**PC 18:2_24:0**

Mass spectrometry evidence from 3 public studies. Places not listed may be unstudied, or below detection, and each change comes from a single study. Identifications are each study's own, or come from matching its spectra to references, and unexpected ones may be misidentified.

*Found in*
liver (Mus musculus); 2 studies
bulb (Allium sativum); 1 study
leaf (Lactuca sativa); 1 study
liver tumor (Mus musculus); 1 study
leaf (Ocimum basilicum); 1 study